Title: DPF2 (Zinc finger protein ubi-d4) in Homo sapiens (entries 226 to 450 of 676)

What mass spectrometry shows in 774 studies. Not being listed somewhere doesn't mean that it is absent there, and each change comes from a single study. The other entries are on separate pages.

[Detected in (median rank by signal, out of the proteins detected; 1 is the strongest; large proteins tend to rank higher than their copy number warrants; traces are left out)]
- induced neurons; rank 2800 of 6700 (4 studies, 2100 to 3900)
- Calu-3 cells; rank 2900 of 7400 (2 studies, 2200 to 3700)
- LPS141 cells; rank 2800 of 6600 (1 study)
- lung adenocarcinoma cells; rank 2900 of 7100 (2 studies, 2100 to 3600)
- RT-112 cells; rank 1700 of 2600 (1 study)
- A375R cells; rank 2600 of 5600 (1 study)
- HMy2.C1R cells; rank 3000 of 7700 (1 study)
- lymphoblastoid cells; rank 2100 of 3600 (2 studies, 1400 to 2700)
- KM12L4a cells; rank 2600 of 5600 (1 study)
- RD cells (Homo sapiens with Enterovirus A71); rank 1700 of 2600 (1 study)
- 293T cells; rank 3000 of 7600 (1 study)
- MEG-01 cells; rank 2900 of 7300 (2 studies, 2800 to 3100)
- SK-N-SH cells (Homo sapiens with Japanese encephalitis virus); rank 2000 of 3200 (1 study)
- LS174T cells; rank 2400 of 4700 (2 studies, 2300 to 2400)
- HT-29 cells; rank 2900 of 7100 (6 studies, 2400 to 3400)
- OCI-AML3 cells; rank 2300 of 4300 (3 studies, 2000 to 2300)
- TIG-3 cells; rank 2800 of 6700 (1 study)
- Huh7 cells (Homo sapiens with Severe acute respiratory syndrome coronavirus 2); rank 2700 of 5900 (2 studies, 2500 to 2900)
- WM239A cells; rank 3000 of 7200 (1 study)
- HFFF-TERT fibroblasts (Homo sapiens with human cytomegalovirus); rank 2700 of 5800 (1 study)
- MM.1S cells; rank 2600 of 5400 (7 studies, 2100 to 2800)
- induced regulatory T cells; rank 2100 of 3500 (1 study)
- A1847 cells; rank 2300 of 4400 (1 study)
- SK-MEL-2 cells; rank 2900 of 6600 (1 study)
- 293T cells (Homo sapiens with Severe acute respiratory syndrome coronavirus 2); rank 3100 of 7600 (1 study)
- melanoma cells; rank 3100 of 7400 (1 study)
- diffuse intrinsic pontine glioma cells; rank 1800 of 2600 (1 study)
- MNT-1 cells; rank 2700 of 5800 (2 studies, 2200 to 3200)
- dermal fibroblasts; rank 2700 of 5800 (4 studies, 1800 to 4700)
- DLD-1 cells; rank 2300 of 4200 (8 studies, middle half 2200 to 2700)
- CD3+ T cells; rank 2000 of 3100 (1 study)
- cholangiocytes; rank 3100 of 7500 (1 study)
- A-498 cells; rank 3100 of 7400 (1 study)
- transplanted colon organoids; rank 3000 of 6700 (1 study)
- iPSC-derived macrophages; rank 3500 of 9100 (1 study)
- activated CD4+ T cells; rank 2100 of 3400 (1 study)
- bone marrow plasma cells; rank 1900 of 2800 (1 study)
- KM12 cells; rank 2700 of 5500 (2 studies, 2500 to 2800)
- A549 cells; rank 3000 of 7100 (20 studies, middle half 2700 to 3600)
- WaGa cells (Homo sapiens with Merkel cell polyomavirus); rank 2300 of 4200 (1 study)
- HLE-B3 cells; rank 2500 of 4600 (1 study)
- SUM159PT cells; rank 2700 of 5500 (3 studies, 2600 to 3300)
- T cells; rank 2500 of 4600 (4 studies, 1700 to 2900)
- Ramos cells; rank 2700 of 5500 (4 studies, 2100 to 3000)
- SET-2 cells; rank 2800 of 5900 (1 study)
- HFFF-TERT fibroblasts; rank 3000 of 6900 (2 studies, 2900 to 3200)
- MCF-7 cells; rank 3000 of 6500 (18 studies, middle half 2400 to 3300)
- CD4+CCR6+ T cells; rank 2600 of 5000 (1 study)
- Ewing sarcoma xenograft tumors (Homo sapiens with Mus musculus); rank 2700 of 5600 (1 study)
- SNU-387 cells; rank 2900 of 6300 (2 studies, 2800 to 3100)
- GAMG cells; rank 3100 of 7000 (2 studies, 3000 to 3100)
- ovarian tumor; rank 3200 of 7300 (3 studies, 2900 to 3700)
- monocyte-derived mature dendritic cells (Homo sapiens with Human alphaherpesvirus 2); rank 2300 of 3900 (1 study)
- fibroblasts; rank 3200 of 7300 (3 studies, 2400 to 3900)
- frontal lobe; rank 2000 of 2900 (1 study)
- HFFF-TERT fibroblasts (Homo sapiens with Vaccinia virus); rank 3100 of 6900 (2 studies, 2700 to 3400)
- KM12C cells; rank 3100 of 6800 (1 study)
- prostate cancer cells; rank 3400 of 8400 (2 studies)
- MelJuSo cells; rank 2600 of 5000 (2 studies, 2100 to 3100)
- SK-MEL-28 cells; rank 3900 of 11000 (1 study)
- HEK293 Flp-In cells; rank 3400 of 8400 (1 study)
- MO3.13 cells; rank 2100 of 3100 (1 study)
- ES-2 cells; rank 2600 of 4800 (1 study)
- monocyte-derived macrophages; rank 2900 of 5800 (4 studies, 2000 to 3500)
- Ewing sarcoma cells; rank 3200 of 7300 (1 study)
- ARPE-19 cells; rank 3400 of 8300 (1 study)
- regulatory T cells; rank 2100 of 3100 (1 study)
- fibroblasts (Homo sapiens with Human betaherpesvirus 5); rank 3100 of 6900 (1 study)
- hTERT RPE-1 cells; rank 3200 of 7100 (3 studies, 2700 to 3900)
- A549-ACE2 cells (Homo sapiens with Severe acute respiratory syndrome-related coronavirus); rank 2800 of 5700 (1 study)
- lung; rank 3500 of 8800 (3 studies, 2400 to 3800)
- SCaBER cells; rank 2800 of 5400 (1 study)
- fibroblasts (Homo sapiens with human cytomegalovirus); rank 3100 of 6600 (1 study)
- SaOS-2 cells; rank 3200 of 7000 (1 study)
- NB1 cells; rank 3500 of 8300 (2 studies, 3400 to 3500)
- OMM2.5 cells; rank 2200 of 3400 (1 study)
- U251 cells; rank 3100 of 6600 (2 studies, 2600 to 3600)
- DU145 cells; rank 3000 of 6200 (2 studies, 2400 to 3600)
- Caco-2 cells (Homo sapiens with Severe acute respiratory syndrome coronavirus 2); rank 2700 of 5100 (4 studies, 2500 to 2900)
- LX-2 cells; rank 3300 of 7300 (2 studies, 2600 to 3900)
- JHOC-5 cells; rank 3200 of 6900 (2 studies, 3100 to 3300)
- Hep3B2.1-7 cells; rank 3100 of 6600 (1 study)
- NCI-H292 cells; rank 3000 of 6000 (1 study)
- T-REx-293 cells; rank 3200 of 7100 (2 studies, 3000 to 3500)
- articular chondrocytes; rank 3300 of 7200 (1 study)
- EGI-1 cells; rank 2900 of 5800 (1 study)
- BE(2)-C cells; rank 3400 of 7400 (1 study)
- pancreatic cancer cell lines; rank 2300 of 3500 (1 study)
- A673 cells; rank 3000 of 5900 (2 studies, 2600 to 3400)
- bone marrow mesenchymal stem cells; rank 3300 of 7100 (1 study)
- A549-ACE2 cells; rank 3000 of 5700 (3 studies, 2600 to 3700)
- A549 cells (Homo sapiens with Influenza A virus); rank 3600 of 8600 (3 studies, 3000 to 4000)
- A549-ACE2 cells (Homo sapiens with Severe acute respiratory syndrome coronavirus 2); rank 3000 of 5700 (3 studies, 2900 to 3900)
- HSMM-C3 cells; rank 2500 of 4100 (1 study)
- iPSC-derived endothelial cells; rank 3200 of 6700 (1 study)
- Panc 10.05 cells; rank 2900 of 5500 (1 study)
- NIH:OVCAR-3 cells; rank 2800 of 4900 (1 study)
- esophagus; rank 2700 of 4700 (2 studies, 1900 to 3600)
- ChiPS4 cells; rank 2500 of 3900 (1 study)
- skin organoid epidermis; rank 3400 of 7100 (1 study)
- HaCaT cells; rank 3400 of 7100 (4 studies, 2600 to 4000)
- luminal progenitor cells; rank 3100 of 5800 (1 study)
- lung tumor; rank 3300 of 6600 (3 studies, 2500 to 3400)
- iPSC-derived podocytes; rank 2300 of 3400 (1 study)
- breast tumor; rank 2800 of 4900 (3 studies, 2300 to 4500)
- Burkitt lymphoma tumor; rank 2800 of 4900 (1 study)
- T2 cells; rank 2800 of 4700 (1 study)
- skin fibroblasts; rank 2600 of 4100 (3 studies, 2300 to 3200)
- urothelial tumoroids; rank 2500 of 3800 (1 study)
- metastatic pancreatic ductal adenocarcinoma tumor; rank 3400 of 7000 (1 study)
- MCF10A cells; rank 3500 of 7300 (4 studies, 2600 to 4700)
- colorectal tumor; rank 3700 of 8000 (2 studies, 3400 to 3900)
- VL-17A cells; rank 3200 of 6100 (1 study)
- peripheral blood mononuclear cells; rank 3200 of 6100 (4 studies, 1800 to 3300)
- PSN1 cells; rank 3900 of 8900 (1 study)
- breast; rank 3300 of 6600 (2 studies, 2000 to 4600)
- MDA-MB-231 cells; rank 3100 of 5900 (19 studies, middle half 2500 to 3500)
- retinal pigment epithelium; rank 3500 of 7100 (1 study)
- Calu-3 cells (Homo sapiens with Severe acute respiratory syndrome coronavirus 2); rank 3500 of 7400 (3 studies, 2600 to 4000)
- prostate cancer organoids; rank 3500 of 7100 (1 study)
- MCF7 and T47D cells; rank 3500 of 7400 (1 study)
- pancreatic neuroendocrine neoplasm; rank 3400 of 7000 (1 study)
- brain endothelial cells; rank 3800 of 8500 (1 study)
- Hs 578T cells; rank 3100 of 5600 (2 studies, 2600 to 3600)
- testis; rank 3100 of 5700 (1 study)
- pericytes (Homo sapiens with Severe acute respiratory syndrome coronavirus 2); rank 3300 of 6500 (1 study)
- endothelial colony forming cells; rank 3800 of 8300 (1 study)
- 22Rv1 cells; rank 3200 of 5900 (4 studies, 2000 to 4200)
- cervical squamous cell carcinoma cells; rank 3300 of 6300 (1 study)
- OVSAHO cells; rank 2900 of 5000 (1 study)
- SK-N-SH cells (Homo sapiens with Severe acute respiratory syndrome coronavirus 2); rank 2800 of 4600 (1 study)
- urinary bladder; rank 2800 of 4600 (1 study)
- tumor; rank 3300 of 6200 (1 study)
- LNCaP cells; rank 3400 of 6400 (4 studies, 2600 to 4400)
- GP2d cells; rank 3300 of 6200 (1 study)
- RKO cells; rank 3500 of 7000 (5 studies, 2500 to 4700)
- pancreas; rank 3300 of 6200 (3 studies, 1100 to 4400)
- tumor pericytes; rank 3100 of 5600 (1 study)
- bladder cancer cell lines; rank 2900 of 4900 (1 study)
- microglia; rank 3600 of 7200 (1 study)
- brain organoids (Homo sapiens with Oropouche virus); rank 3100 of 5200 (1 study)
- HK-2 cells (Homo sapiens with Severe acute respiratory syndrome coronavirus 2); rank 2800 of 4300 (1 study)
- IMR-90 cells; rank 3600 of 7500 (1 study)
- skin tumor; rank 3400 of 6500 (1 study)
- jejunal enteroids; rank 3500 of 6700 (1 study)
- blood neutrophils; rank 2900 of 4500 (3 studies, 1500 to 3000)
- CD4+ CAR-T cells; rank 3000 of 5100 (1 study)
- granulosa cells; rank 3200 of 5700 (1 study)
- iPSC-derived cardiac cells; rank 3500 of 6800 (1 study)
- iPSC-derived astrocytes; rank 3500 of 6900 (3 studies, 1900 to 4400)
- HUVEC; rank 3700 of 7500 (4 studies, 3300 to 4800)
- HFF-1 cells; rank 3600 of 7200 (2 studies, 2900 to 4400)
- intestinal organoid monolayers (Homo sapiens with microbial community); rank 3400 of 6300 (1 study)
- NCI-H1975 cells; rank 3800 of 7900 (1 study)
- liver sinusoidal endothelial cells; rank 3600 of 6800 (1 study)
- organotypic epidermis; rank 3500 of 6700 (1 study)
- HFF-1 cells (Homo sapiens with Human betaherpesvirus 5); rank 3100 of 5100 (1 study)
- colorectal cancer organoids; rank 3400 of 6300 (2 studies)
- IGROV1 cells; rank 3100 of 5200 (1 study)
- kidney endothelial cells; rank 4000 of 8500 (1 study)
- cortical organoids; rank 3200 of 5400 (2 studies, 2500 to 3900)
- BLM cells; rank 3800 of 7700 (1 study)
- SiHa cells (Homo sapiens with Human papillomavirus type 16); rank 2700 of 3900 (1 study)
- colon; rank 3300 of 5800 (2 studies, 2600 to 4000)
- AC16 cells; rank 3500 of 6500 (2 studies, 3100 to 3900)
- pericytes (Homo sapiens with Human immunodeficiency virus 1 with Severe acute respiratory syndrome coronavirus 2); rank 3500 of 6500 (1 study)
- lung endothelial cells; rank 4000 of 8500 (1 study)
- osteoblasts; rank 3700 of 7100 (1 study)
- enteroids; rank 3500 of 6300 (1 study)
- mesenchymal stem cells; rank 3700 of 6900 (2 studies, 3000 to 4400)
- HEK293T cells (Homo sapiens with Severe acute respiratory syndrome coronavirus 2); rank 3200 of 5200 (1 study)
- OE33 cells; rank 3300 of 5500 (1 study)
- low-grade serous ovarian carcinoma cell lines; rank 3300 of 5500 (1 study)
- HFFF2 cells (Homo sapiens with Human betaherpesvirus 5); rank 3700 of 6800 (1 study)
- aortic endothelial cells; rank 4100 of 8600 (1 study)
- U-87 MG cells; rank 3900 of 7900 (2 studies, 3600 to 4300)
- mammary xenograft tumor (Homo sapiens with Mus musculus); rank 4000 of 8100 (1 study)
- MRC-5 cells; rank 3100 of 4700 (2 studies, 2300 to 3800)
- naive pluripotent stem cells; rank 2900 of 4300 (1 study)
- HaCaT cells (Homo sapiens with Human alphaherpesvirus 1); rank 3400 of 5800 (1 study)
- oral squamous cell carcinoma; rank 3000 of 4600 (1 study)
- T47D cells; rank 3300 of 5300 (4 studies, 2100 to 4600)
- aortic smooth muscle cells; rank 3300 of 5300 (1 study)
- K029A cells; rank 3700 of 6600 (1 study)
- SK-MEL-147 cells; rank 4000 of 8000 (1 study)
- liver; rank 3900 of 7500 (2 studies, 3000 to 4800)
- synovial membrane; rank 3800 of 7000 (1 study)
- A549 cells (Homo sapiens with Influenza B virus); rank 3400 of 5300 (1 study)
- germinal vesicle oocytes; rank 3600 of 6000 (1 study)
- urothelial cells (Homo sapiens with BK polyomavirus); rank 4000 of 7500 (1 study)
- lymphoma cell lines; rank 4400 of 9100 (1 study)
- HBEC3-KT cells; rank 3200 of 4600 (1 study)
- differentiated neural progenitor cells; rank 3600 of 5900 (1 study)
- pericytes; rank 3700 of 6500 (1 study)
- iPSC-derived cardioids; rank 3200 of 4600 (1 study)
- renal proximal tubular epithelial cells; rank 4100 of 7500 (1 study)
- SK-MEL-239 cells; rank 3200 of 4700 (1 study)
- myotubes; rank 3300 of 4800 (1 study)
- pancreatic cancer cells; rank 3900 of 7000 (2 studies, 3100 to 4800)
- SNU-423 cells; rank 3800 of 6600 (1 study)
- PC-3 cells; rank 4000 of 7200 (6 studies, 3000 to 4900)
- liver endothelial cells; rank 4300 of 8400 (1 study)
- NCI-H2030 cells; rank 3700 of 6200 (1 study)
- urothelial cells; rank 4100 of 7500 (1 study)
- vertebra; rank 3600 of 5700 (1 study)
- kidney tubulointerstitium; rank 3900 of 6800 (1 study)
- kidney tubular epithelial cells; rank 4600 of 9200 (1 study)
- BT-549 cells; rank 4000 of 7000 (3 studies, 2800 to 4400)
- jejunal enterocytes; rank 3800 of 6200 (1 study)
- GSC456 glioblastoma stem cells; rank 4000 of 7000 (1 study)
- cardiac endothelial cells; rank 4400 of 8400 (1 study)
- HEL cells; rank 3600 of 5500 (1 study)
- A549 cells (Homo sapiens with Human adenovirus C serotype 5); rank 3600 of 5600 (1 study)
- placenta barrier model; rank 4100 of 7200 (1 study)
- iPSC-derived dopaminergic neurons; rank 4600 of 8800 (1 study)
- renal proximal tubular epithelial cells (Homo sapiens with BK polyomavirus); rank 4200 of 7500 (1 study)
- astrocytes (Homo sapiens with Human immunodeficiency virus 1 with Severe acute respiratory syndrome coronavirus 2); rank 3700 of 5600 (1 study)
- neutrophils; rank 3500 of 5000 (1 study)
- pleura; rank 3700 of 5500 (1 study)
- patient-derived tumoroids; rank 4000 of 6600 (1 study)
- MRC-5 cells (Homo sapiens with Simian adenovirus Y25 with Severe acute respiratory syndrome coronavirus 2); rank 3800 of 5900 (1 study)
- valve interstitial cells; rank 4300 of 7600 (1 study)
- PNT1A cells; rank 3700 of 5300 (1 study)
- foreskin fibroblasts; rank 4300 of 7200 (1 study)
- glioblastoma cells; rank 4800 of 8700 (2 studies, 4400 to 5100)